Title: pa2g4.L – MGC80858 protein, Xenopus laevis [Q6GNV0]

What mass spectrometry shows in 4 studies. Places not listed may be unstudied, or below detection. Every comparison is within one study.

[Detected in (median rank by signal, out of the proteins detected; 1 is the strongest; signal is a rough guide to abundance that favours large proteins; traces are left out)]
- animal cap blastomeres — rank 7 of 740 (1 study)
- D11 blastomere — rank 25 of 430 (1 study)
- oocytes — rank 450 of 5100 (1 study)

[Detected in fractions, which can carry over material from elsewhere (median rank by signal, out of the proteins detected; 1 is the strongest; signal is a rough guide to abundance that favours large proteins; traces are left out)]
- D11 blastomere, aspirated subcellular portion — rank 120 of 1200 (1 study)
- egg extract, sucrose gradient fraction — rank 530 of 2000 (1 study)